Gallus gallus DAP3 – Small ribosomal subunit protein mS29 [A0A1D5PRS6]

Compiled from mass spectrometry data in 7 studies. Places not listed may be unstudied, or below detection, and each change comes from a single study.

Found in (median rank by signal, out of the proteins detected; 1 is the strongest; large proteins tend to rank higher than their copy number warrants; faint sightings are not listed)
DT40 cells [rank 940 of 5100 (2 studies, 790 to 1100)]
chondrogenic micromass culture [rank 1700 of 5900 (1 study)]
bursa of Fabricius (Gallus gallus with Reticuloendotheliosis virus) [rank 2400 of 5600 (1 study)]
liver [rank 2500 of 5300 (1 study)]
brain [rank 3000 of 6300 (1 study)]

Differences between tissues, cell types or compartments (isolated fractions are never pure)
migrasomes (trypsin) vs cell body [Gallus gallus embryo cells]: 2.2× higher (n=2)